Pseudomonas putida pepN, Aminopeptidase N [Q88LB8]

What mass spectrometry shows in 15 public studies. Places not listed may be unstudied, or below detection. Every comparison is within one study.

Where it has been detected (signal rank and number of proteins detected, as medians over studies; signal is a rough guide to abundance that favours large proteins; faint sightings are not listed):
- cultured cells	no. 200 of 2000 (14 studies, middle half 180 to 260)

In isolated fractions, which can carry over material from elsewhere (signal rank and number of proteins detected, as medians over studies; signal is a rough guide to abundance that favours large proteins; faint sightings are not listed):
- cultured cells, membranes	no. 240 of 2400 (1 study)

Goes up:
- Pseudomonas putida KT2440 isoprenol-producing CRISPRi strains | CRISPRi of PP_0812, PP_0815 vs control strain | 1.8× (n=3)

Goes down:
- Pseudomonas putida KT2440 strain HGL0638 cultured in M9 glucose medium | isoprenol vs no isoprenol | 1.6× (n=3)